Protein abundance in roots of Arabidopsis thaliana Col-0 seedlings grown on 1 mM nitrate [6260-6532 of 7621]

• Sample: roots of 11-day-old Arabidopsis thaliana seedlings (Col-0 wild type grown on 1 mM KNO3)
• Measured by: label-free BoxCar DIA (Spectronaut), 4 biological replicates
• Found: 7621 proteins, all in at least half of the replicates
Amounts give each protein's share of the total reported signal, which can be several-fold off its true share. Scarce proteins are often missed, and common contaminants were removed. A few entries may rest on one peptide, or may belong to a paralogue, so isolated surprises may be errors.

• CENH3 – Histone H3-like centromeric protein CENH3: 4.9 ppm
• At5g56240 – hapless protein: 4.9 ppm
• At5g63670 – Transcription elongation factor SPT4 homolog 2: 4.9 ppm
• At4g35785 – RNA-binding (RRM/RBD/RNP motifs) family protein: 4.9 ppm
• At5g25080 – Sas10/Utp3/C1D family: 4.9 ppm
• At5g04680 – Ankyrin repeat family protein: 4.9 ppm
• HSP26.5 – 26.5 kDa heat shock protein, mitochondrial: 4.9 ppm, detected in 3 of 4
• At5g57950 – 26S proteasome regulatory subunit: 4.9 ppm
• At5g53620 – RNA polymerase II degradation factor: 4.9 ppm
• At5g06110 – DnaJ and myb-like DNA-binding domain-containing protein: 4.9 ppm
• OBE3 – Protein OBERON 3: 4.9 ppm
• ZIP2 – Zinc transporter 2: 4.9 ppm
• KAT2 – Potassium channel KAT2: 4.9 ppm
• PSRP2 – Small ribosomal subunit protein cS22: 4.9 ppm
• At5g14050 – U3 small nucleolar RNA-associated protein 18 homolog: 4.9 ppm
• MOS11 – Protein MODIFIER OF SNC1 11: 4.8 ppm
• RGGB – RGG repeats nuclear RNA binding protein B: 4.8 ppm
• TOM5 – Mitochondrial import receptor subunit TOM5 homolog: 4.8 ppm
• At5g19960 – RNA-binding (RRM/RBD/RNP motifs) family protein: 4.8 ppm
• At1g67980 – Putative caffeoyl-CoA O-methyltransferase At1g67980: 4.8 ppm
• WIP3 – WPP domain-interacting protein 3: 4.8 ppm
• SKIP1 – F-box protein SKIP1: 4.8 ppm
• At1g14120 – 2-oxoglutarate (2OG) and Fe(II)-dependent oxygenase superfamily protein: 4.8 ppm
• SUC2 – Sucrose transport protein SUC2: 4.8 ppm, detected in 2 of 4
• GSL-OH – Probable 2-oxoacid dependent dioxygenase: 4.8 ppm
• APC7 – Anaphase-promoting complex subunit 7: 4.8 ppm
• PSD1 – Phosphatidylserine decarboxylase proenzyme 1, mitochondrial: 4.8 ppm
• UMK2 – Probable UMP-CMP kinase 2: 4.8 ppm
• PSKR1 – Phytosulfokine receptor 1: 4.8 ppm
• At3g04930 – Probable transcription factor At3g04930: 4.8 ppm
• At1g17450 – B-block binding subunit of TFIIIC: 4.8 ppm
• VUP1 – Vascular-related unknown protein 1: 4.8 ppm, detected in 3 of 4
• At2g32170 – S-adenosyl-L-methionine-dependent methyltransferases superfamily protein: 4.8 ppm
• UBP1A – Oligouridylate-binding protein 1A: 4.7 ppm
• TPST – Protein-tyrosine sulfotransferase: 4.7 ppm
• NPGR2 – Protein NPGR2: 4.7 ppm
• TH2 – Bifunctional TH2 protein, mitochondrial: 4.7 ppm
• PH1 – Pleckstrin homology domain-containing protein 1: 4.7 ppm
• TOUSLED – Serine/threonine-protein kinase TOUSLED: 4.7 ppm
• NRPB8A – DNA-directed RNA polymerases II and V subunit 8A: 4.7 ppm
• AGM2 – Arabinogalactan O-methyltransferase 2: 4.7 ppm
• UBC7 – Ubiquitin-conjugating enzyme E2 7: 4.7 ppm, detected in 3 of 4
• HISN1B – ATP phosphoribosyltransferase 2, chloroplastic: 4.7 ppm
• SPL2 – E3 ubiquitin-protein ligase SPL2: 4.7 ppm
• XTH7 – Probable xyloglucan endotransglucosylase/hydrolase protein 7: 4.7 ppm
• VPS35C – Vacuolar protein sorting-associated protein 35C: 4.7 ppm
• AT1G33330 – Class I peptide chain release factor: 4.7 ppm
• At3g17430 – Probable sugar phosphate/phosphate translocator At3g17430: 4.7 ppm
• At2g42550 – Protein kinase superfamily protein: 4.7 ppm
• FRO2 – Ferric reduction oxidase 2: 4.7 ppm, detected in 2 of 4
• PDP4 – PWWP domain-containing protein 4: 4.7 ppm
• TRAF1B – TNF receptor-associated factor homolog 1b: 4.7 ppm
• CERK – Ceramide kinase: 4.6 ppm
• TMN6 – Transmembrane 9 superfamily member 6: 4.6 ppm
• CRK4 – CDPK-related kinase 4: 4.6 ppm
• UBP9 – Ubiquitin carboxyl-terminal hydrolase 9: 4.6 ppm
• ATG2 – Autophagy-related protein 2: 4.6 ppm
• HPAT2 – Hydroxyproline O-arabinosyltransferase 2: 4.6 ppm
• PAD4 – Lipase-like PAD4: 4.6 ppm
• WLIM2B – LIM domain-containing protein WLIM2b: 4.6 ppm
• At3g09490 – Tetratricopeptide repeat (TPR)-like superfamily protein: 4.6 ppm
• UGT84A2 – UDP-glycosyltransferase 84A2: 4.6 ppm
• At1g72270 – nucleolar pre-ribosomal-associated protein: 4.6 ppm
• PME20 – Probable pectinesterase/pectinesterase inhibitor 20: 4.6 ppm
• At5g14430 – Probable methyltransferase PMT9: 4.6 ppm
• CM3 – Chorismate mutase 3, chloroplastic: 4.6 ppm
• GFS12 – Protein GFS12: 4.6 ppm
• AT5G16660 – Low-density receptor-like protein: 4.6 ppm
• RBL19 – Rhomboid-like protein 19: 4.6 ppm
• At5g27990 – Pre-rRNA-processing protein TSR2%2C conserved region: 4.6 ppm
• B''DELTA – Probable serine/threonine protein phosphatase 2A regulatory subunit B''delta: 4.6 ppm
• At4g14096 – F-box/LRR-repeat protein At4g14096: 4.6 ppm
• GFA2 – Chaperone protein dnaJ GFA2, mitochondrial: 4.6 ppm
• XERO2 – Dehydrin Xero 2: 4.6 ppm
• RH32 – DEAD-box ATP-dependent RNA helicase 32: 4.5 ppm
• At3g51980 – ARM repeat superfamily protein: 4.5 ppm
• PUB4 – U-box domain-containing protein 4: 4.5 ppm
• CFIS1 – Pre-mRNA cleavage factor Im 25 kDa subunit 1: 4.5 ppm
• CYCB3-1 – Putative cyclin-B3-1: 4.5 ppm
• At5g62550 – microtubule-associated futsch-like protein: 4.5 ppm
• NFXL1 – NF-X1-type zinc finger protein NFXL1: 4.5 ppm
• At3g45770 – Enoyl-[acyl-carrier-protein] reductase, mitochondrial: 4.5 ppm
• At2g27260 – Late embryogenesis abundant (LEA) hydroxyproline-rich glycoprotein family: 4.5 ppm
• TCP21 – Transcription factor TCP21: 4.5 ppm, detected in 3 of 4
• OFUT35 – O-fucosyltransferase 35: 4.5 ppm
• LCB2b – Long chain base biosynthesis protein 2b: 4.5 ppm
• RFS1 – Probable galactinol--sucrose galactosyltransferase 1: 4.5 ppm
• At1g06720 – P-loop containing nucleoside triphosphate hydrolases superfamily protein: 4.5 ppm
• At4g08320 – Tetratricopeptide repeat (TPR)-like superfamily protein: 4.5 ppm
• YSL5 – Probable metal-nicotianamine transporter YSL5: 4.5 ppm
• WRKY4 – Probable WRKY transcription factor 4: 4.5 ppm
• MUB3 – Membrane-anchored ubiquitin-fold protein 3: 4.5 ppm
• LSH9 – Protein LIGHT-DEPENDENT SHORT HYPOCOTYLS 9: 4.4 ppm
• At4g32750 – transmembrane protein: 4.4 ppm
• At5g07860 – HXXXD-type acyl-transferase family protein: 4.4 ppm
• PME31 – Pectinesterase 31: 4.4 ppm
• OFUT9 – O-fucosyltransferase 9: 4.4 ppm
• NUP107 – Nuclear pore complex protein NUP107: 4.4 ppm
• DWA2 – WD repeat-containing protein DWA2: 4.4 ppm
• At4g02290 – Endoglucanase 17: 4.4 ppm, detected in 2 of 4
• WRKY6 – WRKY transcription factor 6: 4.4 ppm
• FUT1 – Galactoside 2-alpha-L-fucosyltransferase: 4.4 ppm, detected in 3 of 4
• TGA6 – Transcription factor TGA6: 4.4 ppm
• ISPD – 2-C-methyl-D-erythritol 4-phosphate cytidylyltransferase, chloroplastic: 4.4 ppm
• At5g12310 – RING/U-box superfamily protein: 4.4 ppm
• MES14 – Putative methylesterase 14, chloroplastic: 4.4 ppm
• PLL1 – Protein phosphatase 2C 29: 4.4 ppm
• SNL6 – Paired amphipathic helix protein Sin3-like 6: 4.4 ppm
• BIOF – 8-amino-7-oxononanoate synthase: 4.4 ppm, detected in 3 of 4
• AT3G27160 – Ribosomal protein S21 family protein: 4.4 ppm
• At1g54610 – Probable serine/threonine-protein kinase At1g54610: 4.3 ppm
• SAP13 – Zinc finger AN1 and C2H2 domain-containing stress-associated protein 13: 4.3 ppm
• At2g03690 – Ubiquinone biosynthesis protein COQ4 homolog, mitochondrial: 4.3 ppm
• AK2 – Aspartokinase 2, chloroplastic: 4.3 ppm
• SDE3 – Probable RNA helicase SDE3: 4.3 ppm
• At3g19370 – filament-like protein (DUF869): 4.3 ppm
• At3g05675 – BTB/POZ domain-containing protein At3g05675: 4.3 ppm
• LACS1 – Long chain acyl-CoA synthetase 1: 4.3 ppm, detected in 3 of 4
• CYP71A26 – Cytochrome P450 71A26: 4.3 ppm, detected in 3 of 4
• CYB561A – Transmembrane ascorbate ferrireductase 1: 4.3 ppm
• CXE13 – Probable carboxylesterase 13: 4.3 ppm
• PCMP-H66 – Pentatricopeptide repeat-containing protein At2g15690, mitochondrial: 4.3 ppm
• HMA4 – Putative cadmium/zinc-transporting ATPase HMA4: 4.3 ppm
• FGT1 – Protein FORGETTER 1: 4.3 ppm
• AT4G15810 – P-loop containing nucleoside triphosphate hydrolases superfamily protein: 4.3 ppm, detected in 3 of 4
• SUVH1 – Histone-lysine N-methyltransferase, H3 lysine-9 specific SUVH1: 4.3 ppm
• At2g21840 – Cysteine/Histidine-rich C1 domain family protein: 4.3 ppm
• PME11 – Putative pectinesterase 11: 4.2 ppm, detected in 3 of 4
• UBC1 – Ubiquitin-conjugating enzyme E2 1: 4.2 ppm
• PEX19-1 – Peroxisome biogenesis protein 19-1: 4.2 ppm
• FTSHI1 – Probable inactive ATP-dependent zinc metalloprotease FTSHI 1, chloroplastic: 4.2 ppm
• RPS11B – Small ribosomal subunit protein uS17y: 4.2 ppm
• At5g37650 – Similarity to unknown protein: 4.2 ppm, detected in 3 of 4
• CSI3 – Protein CELLULOSE SYNTHASE INTERACTIVE 3: 4.2 ppm
• At1g72090 – Methylthiotransferase: 4.2 ppm
• CYP95 – Peptidyl-prolyl cis-trans isomerase CYP95: 4.2 ppm
• BAK1 – BRASSINOSTEROID INSENSITIVE 1-associated receptor kinase 1: 4.2 ppm
• SAG13 – Senescence-associated protein 13: 4.2 ppm, detected in 3 of 4
• INVD – Probable alkaline/neutral invertase D: 4.1 ppm
• At5g50100 – Uncharacterized protein At5g50100, chloroplastic: 4.1 ppm
• SFP1 – Sugar transporter ERD6-like 17: 4.1 ppm
• YLS8 – Thioredoxin-like protein YLS8: 4.1 ppm
• CID7 – Polyadenylate-binding protein-interacting protein 7: 4.1 ppm
• At4g16765 – 2-oxoglutarate (2OG) and Fe(II)-dependent oxygenase superfamily protein: 4.1 ppm, detected in 2 of 4
• ATP23 – Mitochondrial inner membrane protease ATP23: 4.1 ppm
• ATE2 – Arginyl-tRNA--protein transferase 2: 4.1 ppm
• At1g05320 – myosin heavy chain%2C embryonic smooth protein: 4.1 ppm
• RECA – DNA repair protein recA homolog 1, chloroplastic: 4.1 ppm
• SWO1 – Protein SWOLLEN 1: 4.1 ppm
• SNL5 – Paired amphipathic helix protein Sin3-like 5: 4.1 ppm
• OS9 – Protein OS-9 homolog: 4.1 ppm
• RID1 – Pre-mRNA-splicing factor ATP-dependent RNA helicase DEAH10: 4.1 ppm
• XYN2 – Endo-1,4-beta-xylanase 2: 4.1 ppm
• CSTF50 – Cleavage stimulation factor subunit 50: 4.1 ppm
• SAC8 – Phosphoinositide phosphatase SAC8: 4.1 ppm
• GLB3 – Two-on-two hemoglobin-3: 4.1 ppm
• At5g01460 – LIMR family protein At5g01460: 4.1 ppm
• At2g39270 – Probable adenylate kinase 6, chloroplastic: 4.1 ppm
• At1g08940 – Phosphoglycerate mutase-like protein AT74H: 4.1 ppm
• At3g23530 – Cyclopropane-fatty-acyl-phospholipid synthase: 4.1 ppm
• MAPDA – N6-mAMP deaminase: 4 ppm, detected in 3 of 4
• DXS – 1-deoxy-D-xylulose-5-phosphate synthase, chloroplastic: 4 ppm
• AT1G72040 – P-loop containing nucleoside triphosphate hydrolases superfamily protein: 4 ppm
• ML2 – Protein MEI2-like 2: 4 ppm
• At1g29120 – Hydrolase-like protein family: 4 ppm
• At3g04350 – vacuolar sorting-associated protein (DUF946): 4 ppm, detected in 2 of 4
• At2g30840 – 2-oxoglutarate (2OG) and Fe(II)-dependent oxygenase superfamily protein: 4 ppm
• ICR2 – Interactor of constitutive active ROPs 2, chloroplastic: 4 ppm
• SD22 – G-type lectin S-receptor-like serine/threonine-protein kinase SD2-2: 4 ppm
• PAE12 – Pectin acetylesterase 12: 4 ppm
• TAF4B – Transcription initiation factor TFIID subunit 4b: 4 ppm
• AUG5 – AUGMIN subunit 5: 4 ppm
• At3g08020 – PHD finger family protein: 4 ppm
• MFDR – NADPH:adrenodoxin oxidoreductase, mitochondrial: 4 ppm, detected in 2 of 4
• SCPL24 – Serine carboxypeptidase 24: 4 ppm
• At2g46150 – Late embryogenesis abundant (LEA) hydroxyproline-rich glycoprotein family: 4 ppm
• RBR1 – Retinoblastoma-related protein 1: 3.9 ppm
• DTX46 – Protein DETOXIFICATION 46, chloroplastic: 3.9 ppm, detected in 3 of 4
• CPK29 – Calcium-dependent protein kinase 29: 3.9 ppm
• At5g67540 – Arabinanase/levansucrase/invertase: 3.9 ppm
• At4g31240 – Probable nucleoredoxin 3: 3.9 ppm, detected in 3 of 4
• SKIP16 – F-box protein SKIP16: 3.9 ppm
• AT5G38340 – Disease resistance protein (TIR-NBS-LRR class) family: 3.9 ppm
• AGD7 – ADP-ribosylation factor GTPase-activating protein AGD7: 3.9 ppm
• HY5 – Transcription factor HY5: 3.9 ppm
• CKB1 – Casein kinase II subunit beta-1: 3.9 ppm
• MOS2 – Protein MOS2: 3.9 ppm
• MET1 – Protein MET1, chloroplastic: 3.9 ppm, detected in 3 of 4
• CLPR4 – ATP-dependent Clp protease proteolytic subunit-related protein 4, chloroplastic: 3.9 ppm
• At2g01460 – P-loop containing nucleoside triphosphate hydrolases superfamily protein: 3.9 ppm, detected in 3 of 4
• CWINV6 – Beta-fructofuranosidase, insoluble isoenzyme CWINV6: 3.9 ppm
• SFH3 – Phosphatidylinositol/phosphatidylcholine transfer protein SFH3: 3.9 ppm
• NSL1 – MACPF domain-containing protein NSL1: 3.9 ppm
• CCaP1 – Cytosolic calcium-binding protein 1: 3.9 ppm
• GGPP4 – Geranylgeranyl pyrophosphate synthase 4: 3.9 ppm
• At1g75620 – glyoxal oxidase-related protein: 3.9 ppm
• HIPP06 – Heavy metal-associated isoprenylated plant protein 6: 3.9 ppm, detected in 3 of 4
• ARP6 – Actin-related protein 6: 3.9 ppm
• At5g38640 – NagB/RpiA/CoA transferase-like superfamily protein: 3.9 ppm
• At5g23535 – KOW domain-containing protein: 3.9 ppm
• CSLC4 – Xyloglucan glycosyltransferase 4: 3.9 ppm
• OSCA2.1 – Hyperosmolality-gated Ca2+ permeable channel 2.1: 3.9 ppm, detected in 3 of 4
• PMIR1 – Protein PLASTID MOVEMENT IMPAIRED 1-RELATED 1: 3.9 ppm
• CCaP2 – Cytosolic calcium-binding protein 2: 3.8 ppm
• PCR3 – Protein PLANT CADMIUM RESISTANCE 3: 3.8 ppm, detected in 3 of 4
• TAF12B – Transcription initiation factor TFIID subunit 12b: 3.8 ppm
• At2g30710 – Ypt/Rab-GAP domain of gyp1p superfamily protein: 3.8 ppm
• At4g30990 – ARM repeat superfamily protein: 3.8 ppm, detected in 3 of 4
• WAPL2 – Wings apart-like protein 2: 3.8 ppm
• LOX6 – Lipoxygenase 6, chloroplastic: 3.8 ppm
• MAP70.4 – Microtubule-associated protein 70-4: 3.8 ppm
• NIFU1 – NifU-like protein 1, chloroplastic: 3.8 ppm
• At3g06460 – GNS1/SUR4 membrane protein family: 3.8 ppm, detected in 3 of 4
• THO3 – THO complex subunit 3: 3.8 ppm
• RGI2 – LRR receptor-like serine/threonine-protein kinase RGI2: 3.8 ppm
• AT3G13200 – Cwf15 / Cwc15 cell cycle control family protein: 3.8 ppm
• PUB62 – U-box domain-containing protein 62: 3.8 ppm
• AT5G09840 – Putative endonuclease or glycosyl hydrolase: 3.8 ppm
• CSLC5 – Probable xyloglucan glycosyltransferase 5: 3.7 ppm
• At4g24380 – dihydrofolate reductase: 3.7 ppm
• S8H – Scopoletin 8-hydroxylase: 3.7 ppm, detected in 2 of 4
• At5g59910 – Histone H2B.11: 3.7 ppm
• HEMA2 – Glutamyl-tRNA reductase 2, chloroplastic: 3.7 ppm
• GOLS4 – Galactinol synthase 4: 3.7 ppm
• At2g37400 – Tetratricopeptide repeat (TPR)-like superfamily protein: 3.7 ppm
• NAP1 – Protein NAP1: 3.7 ppm
• JMJ26 – Lysine-specific demethylase JMJ26: 3.7 ppm, detected in 3 of 4
• UGT85A1 – UDP-glycosyltransferase 85A1: 3.7 ppm, detected in 2 of 4
• AFPH2 – AFP homolog 2: 3.7 ppm
• RPL24C – Probable ribosome biogenesis protein RLP24: 3.7 ppm
• At2g34780 – maternal effect embryo arrest 22: 3.7 ppm
• SPS4 – Sucrose-phosphate synthase 4: 3.7 ppm
• CPL1 – RNA polymerase II C-terminal domain phosphatase-like 1: 3.6 ppm
• PLT5 – Polyol transporter 5: 3.6 ppm
• NDT1 – Nicotinamide adenine dinucleotide transporter 1, chloroplastic: 3.6 ppm
• CAP-D2 – Condensin-1 complex subunit CAP-D2: 3.6 ppm, detected in 3 of 4
• At1g03900 – Uncharacterized protein At1g03900: 3.6 ppm
• At3g11420 – beta-1%2C3-N-acetylglucosaminyltransferase lunatic protein%2C putative (DUF604): 3.6 ppm
• At3g15160 – AP-5 complex subunit zeta-1: 3.6 ppm
• PHYL1.1 – Phytolongin Phyl1.1: 3.6 ppm
• At5g39120 – Germin-like protein subfamily 1 member 15: 3.6 ppm
• SHM7 – Serine hydroxymethyltransferase 7: 3.6 ppm
• GAUT10 – Probable galacturonosyltransferase 10: 3.6 ppm
• LARP6A – La-related protein 6A: 3.6 ppm
• TIM21 – Probable mitochondrial import inner membrane translocase subunit TIM21: 3.6 ppm, detected in 3 of 4
• HMA1 – Probable cadmium/zinc-transporting ATPase HMA1, chloroplastic: 3.6 ppm
• OTU12 – OVARIAN TUMOR DOMAIN-containing deubiquitinating enzyme 12: 3.6 ppm
• DOG1 – Protein DELAY OF GERMINATION 1: 3.6 ppm
• At2g45070 – Protein transport protein Sec61 subunit beta: 3.6 ppm, detected in 3 of 4
• At3g12300 – cilia/flagella-associated protein: 3.6 ppm
• AT1G67890 – PAS domain-containing protein tyrosine kinase family protein: 3.6 ppm
• At3g15260 – Probable protein phosphatase 2C 39: 3.6 ppm
• At5g05360 – At5g05360: 3.6 ppm
• AUG3 – AUGMIN subunit 3: 3.6 ppm, detected in 2 of 4
• At1g11390 – Protein kinase superfamily protein: 3.6 ppm
• At1g14680 – early endosome antigen: 3.6 ppm
• At2g28720 – Histone H2B.3: 3.6 ppm
• FLAP1 – FLUCTUATING-LIGHT-ACCLIMATION protein 1, chloroplastic: 3.6 ppm
• B3GALT13 – Probable beta-1,3-galactosyltransferase 13: 3.6 ppm
• At2g25740 – ATP-dependent protease La (LON) domain protein: 3.5 ppm
• At5g18190 – Protein kinase family protein: 3.5 ppm
• BHLH122 – Transcription factor bHLH122: 3.5 ppm
• KCS9 – 3-ketoacyl-CoA synthase 9: 3.5 ppm
• JMJ30 – Lysine-specific demethylase JMJ30: 3.5 ppm
• At1g29530 – At1g29530: 3.5 ppm
• PAS1 – Peptidyl-prolyl cis-trans isomerase PASTICCINO1: 3.5 ppm
• SNL3 – Paired amphipathic helix protein Sin3-like 3: 3.5 ppm
• At4g22320 – golgin family A protein: 3.5 ppm
• At5g45170 – Haloacid dehalogenase-like hydrolase (HAD) superfamily protein: 3.5 ppm, detected in 2 of 4
• CID12 – Polyadenylate-binding protein-interacting protein 12: 3.5 ppm, detected in 3 of 4
• GRXS10 – Monothiol glutaredoxin-S10: 3.5 ppm
• M3KE1 – MAP3K epsilon protein kinase 1: 3.5 ppm, detected in 2 of 4
• HISN7 – Bifunctional phosphatase IMPL2, chloroplastic: 3.5 ppm